**Plasma amino acids in Colombian women with luminal A breast cancer compared with cancer-free women**

Plasma from newly diagnosed, treatment-naive Colombian women with luminal A breast cancer was compared with plasma from women whose breast imaging showed no cancer. Luminal A tumours are hormone-receptor positive, HER2 negative and slow-growing. Amino acids and related compounds were measured by targeted LC-MS/MS.

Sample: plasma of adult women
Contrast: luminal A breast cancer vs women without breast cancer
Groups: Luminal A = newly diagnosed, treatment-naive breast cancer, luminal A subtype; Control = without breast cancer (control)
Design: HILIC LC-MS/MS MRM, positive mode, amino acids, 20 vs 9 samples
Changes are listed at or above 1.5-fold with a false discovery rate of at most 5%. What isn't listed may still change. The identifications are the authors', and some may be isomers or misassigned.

Of 18 compounds compared, none was higher and 1 lower in “Luminal A” than in “Control”.

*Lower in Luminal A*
metabolite,fold_change
Glutamic acid,1.6×

Glutamic acid is lower in the patients. The controls are a small, unmatched group, and plasma glutamate is sensitive to sample handling and to how quickly blood is processed.